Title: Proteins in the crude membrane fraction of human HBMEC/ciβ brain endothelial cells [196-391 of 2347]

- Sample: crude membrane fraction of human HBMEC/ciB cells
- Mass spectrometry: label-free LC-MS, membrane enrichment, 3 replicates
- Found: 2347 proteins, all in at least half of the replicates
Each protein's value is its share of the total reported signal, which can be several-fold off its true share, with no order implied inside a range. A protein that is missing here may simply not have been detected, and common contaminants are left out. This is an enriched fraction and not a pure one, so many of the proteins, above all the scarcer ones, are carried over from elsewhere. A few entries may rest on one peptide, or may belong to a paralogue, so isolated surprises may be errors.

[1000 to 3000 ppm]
- RPL30  usual location: cytoplasm
- SOD2  usual location: mitochondrion

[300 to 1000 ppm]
- ACAD9  usual location: mitochondrion
- ACLY  usual location: cytoplasm and cytosol
- ACOT9  usual location: mitochondrion
- ACOX1  usual location: peroxisome
- ACSL3  usual location: mitochondrion and peroxisome
- ACTG1  usual location: cytoplasm and cytoskeleton
- ACTN1  usual location: cytoplasm and cytoskeleton
- AGPS  usual location: peroxisome
- AIFM1  usual location: mitochondrion and cytoplasm
- AK2  usual location: mitochondrion
- ALCAM  usual location: cell membrane and cell projection
- ALDH18A1  usual location: mitochondrion
- ANXA3
- ANXA4  usual location: zymogen granule membrane
- ANXA7
- APMAP  usual location: membrane
- ARF4  usual location: Golgi and membrane
- ATAD3A  usual location: mitochondrion
- ATP1B3  usual location: apical cell membrane and basolateral cell membrane
- ATP5F1D  usual location: mitochondrion
- ATP5MF  usual location: mitochondrion
- ATP6V0D1  usual location: membrane and lysosome
- BASP1  usual location: cell membrane and cell projection
- BCAP31  usual location: endoplasmic reticulum
- CAP1  usual location: cell membrane
- CAPZB  usual location: cytoplasm and cytoskeleton
- CAT  usual location: peroxisome
- CCT2  usual location: cytoplasm
- CCT3  usual location: cytoplasm
- CCT4  usual location: cytoplasm and melanosome
- CCT5  usual location: cytoplasm and cytoskeleton
- CCT6A  usual location: cytoplasm
- CCT7  usual location: cytoplasm
- CCT8  usual location: cytoplasm and cytoskeleton
- CD44  usual location: cell membrane and cell projection
- CD81  usual location: cell membrane and basolateral cell membrane
- CD99  usual location: membrane
- CHCHD3  usual location: mitochondrion and cytoplasm
- COPA  usual location: cytoplasm and Golgi
- CORO1C  usual location: cell membrane and cell projection
- COX6B1  usual location: mitochondrion
- CPNE3  usual location: nucleus and cytoplasm
- CPT1A  usual location: mitochondrion
- CTNNB1  usual location: cytoplasm and nucleus
- CTSA  usual location: lysosome
- CYB5B  usual location: mitochondrion
- DAD1  usual location: endoplasmic reticulum
- DBN1  usual location: cytoplasm and cell projection
- DECR1  usual location: mitochondrion
- DLD  usual location: mitochondrion and nucleus
- DLST  usual location: mitochondrion and nucleus
- DNAJC13  usual location: early endosome and early endosome membrane
- EEF1G
- EHD2  usual location: cell membrane and membrane
- EIF4A1  usual location: cytoplasm and perinuclear region
- EMC1  usual location: endoplasmic reticulum
- EPB41L3  usual location: cytoplasm and cytoskeleton
- EPHA2  usual location: cell membrane and cell projection
- EPHX1  usual location: microsome membrane and endoplasmic reticulum
- ERAP1  usual location: endoplasmic reticulum
- ERP29  usual location: endoplasmic reticulum and melanosome
- ERP44  usual location: endoplasmic reticulum
- ETFA  usual location: mitochondrion
- ETFB  usual location: mitochondrion
- FERMT3  usual location: cell projection and podosome
- FH  usual location: mitochondrion and cytoplasm
- FLNC  usual location: cytoplasm and membrane
- FN1  usual location: secreted and extracellular space
- GBA1  usual location: lysosome
- GDI2  usual location: cytoplasm and membrane
- GFM1  usual location: mitochondrion
- GLS  usual location: mitochondrion and cytoplasm
- GNAS  usual location: cell membrane and apical cell membrane
- GNG12  usual location: cell membrane
- GNS  usual location: lysosome
- GPD2  usual location: mitochondrion
- H1-5  usual location: nucleus and chromosome
- H2AC1  usual location: nucleus and chromosome
- H4C1  usual location: nucleus and chromosome
- HACD3  usual location: endoplasmic reticulum
- HM13  usual location: endoplasmic reticulum and membrane
- HNRNPA1  usual location: nucleus and cytoplasm
- HNRNPK  usual location: cytoplasm and nucleus
- HNRNPM  usual location: nucleus and nucleolus
- HSP90AA1  usual location: nucleus and cytoplasm
- HSPA1B  usual location: cytoplasm and cytoskeleton
- IARS2  usual location: mitochondrion
- IDH2  usual location: mitochondrion
- ILVBL  usual location: endoplasmic reticulum
- ITGA6  usual location: cell membrane
- ITGAV  usual location: cell membrane and cell junction
- KPNB1  usual location: cytoplasm and nucleus
- LAMB1  usual location: secreted and extracellular space
- LAMP2  usual location: lysosome and endosome membrane
- LETM1  usual location: mitochondrion
- LMAN1  usual location: endoplasmic reticulum and Golgi
- LNPEP  usual location: cell membrane and secreted
- LONP1  usual location: mitochondrion
- MBOAT7  usual location: endoplasmic reticulum
- MGST3  usual location: mitochondrion
- MME  usual location: cell membrane
- MT-CO2  usual location: mitochondrion
- MVP  usual location: cytoplasm and nucleus
- MYL6
- NAPA  usual location: cell membrane
- NCEH1  usual location: cell membrane and microsome
- NDUFS3  usual location: mitochondrion
- NNT  usual location: mitochondrion
- NPC1  usual location: late endosome membrane and lysosome
- NPC2  usual location: secreted and endoplasmic reticulum
- NRAS  usual location: cell membrane and Golgi
- OAT  usual location: mitochondrion
- OCIAD2  usual location: endosome and mitochondrion
- OPA1  usual location: mitochondrion
- PA2G4  usual location: cytoplasm and nucleus
- PCBP2  usual location: nucleus and cytoplasm
- PDHA1  usual location: mitochondrion
- PDHB  usual location: mitochondrion
- PDIA5  usual location: endoplasmic reticulum
- PGK1  usual location: cytoplasm and cytosol
- PGRMC2  usual location: membrane and nucleus
- PLOD2  usual location: rough endoplasmic reticulum membrane
- PLS3  usual location: cytoplasm
- PRDX2  usual location: cytoplasm
- PRDX4  usual location: cytoplasm and endoplasmic reticulum
- PRDX5  usual location: mitochondrion and cytoplasm
- PTBP1  usual location: nucleus
- RAB32  usual location: mitochondrion and cytoplasmic vesicle
- RAB5C  usual location: cell membrane and early endosome membrane
- RAC1  usual location: cell membrane and melanosome
- RALA  usual location: cell membrane and cleavage furrow
- RAP2B  usual location: recycling endosome membrane
- REEP5  usual location: endoplasmic reticulum and sarcoplasmic reticulum membrane
- RPL10A  usual location: cytoplasm
- RPL13  usual location: cytoplasm
- RPL15  usual location: cytoplasm
- RPL17  usual location: cytoplasm
- RPL18  usual location: cytoplasm and cytosol
- RPL18A  usual location: cytoplasm
- RPL22  usual location: cytoplasm
- RPL27  usual location: cytoplasm and cytosol
- RPL27A  usual location: cytoplasm
- RPL3  usual location: nucleus and nucleolus
- RPL31  usual location: cytoplasm
- RPL8  usual location: cytoplasm
- RPL9  usual location: cytoplasm
- RPS13  usual location: cytoplasm and nucleus
- RPS16  usual location: cytoplasm and nucleus
- RPS18  usual location: cytoplasm
- RPS2  usual location: cytoplasm and nucleus
- RPS3A  usual location: cytoplasm and nucleus
- RPS4X  usual location: cytoplasm and nucleus
- RPS5  usual location: cytoplasm and nucleus
- RPS7  usual location: cytoplasm and cytoskeleton
- SDCBP  usual location: cell junction and focal adhesion
- SDHA  usual location: mitochondrion
- SEC22B  usual location: endoplasmic reticulum and Golgi
- SFXN1  usual location: mitochondrion
- SLC16A1  usual location: cell membrane and basolateral cell membrane
- SLC25A11  usual location: mitochondrion
- SLC25A13  usual location: mitochondrion
- SLC25A6  usual location: mitochondrion and membrane
- SLC3A2  usual location: apical cell membrane and cell membrane
- SNAP23  usual location: cell membrane and synapse
- SRPRB  usual location: endoplasmic reticulum
- SSR1  usual location: endoplasmic reticulum
- SSR4  usual location: endoplasmic reticulum
- STOML2  usual location: cell membrane and mitochondrion
- STT3A  usual location: endoplasmic reticulum
- SURF4  usual location: endoplasmic reticulum and Golgi
- TAGLN2
- TCP1  usual location: cytoplasm and cytosol
- THBS1  usual location: secreted and cell surface
- TKT
- TM9SF2  usual location: endosome membrane and Golgi
- TMED10  usual location: endoplasmic reticulum and Golgi
- TMEM43  usual location: endoplasmic reticulum and nucleus
- TMX3  usual location: endoplasmic reticulum
- TOMM40  usual location: mitochondrion
- TOMM70  usual location: mitochondrion
- TPM3  usual location: cytoplasm and cytoskeleton
- TPP1  usual location: lysosome and melanosome
- UBA1  usual location: cytoplasm and mitochondrion
- UCHL1  usual location: cytoplasm and endoplasmic reticulum
- UGGT1  usual location: endoplasmic reticulum
- UQCRC2  usual location: mitochondrion
- UTRN  usual location: postsynaptic cell membrane and cytoplasm
- VAPA  usual location: endoplasmic reticulum and cell membrane
- VPS35  usual location: cytoplasm and membrane
- WDR1  usual location: cytoplasm and cytoskeleton
- XRCC5  usual location: nucleus and nucleolus
- XRCC6  usual location: nucleus and chromosome
- YWHAE  usual location: nucleus and cytoplasm
- YWHAG  usual location: cytoplasm and cytosol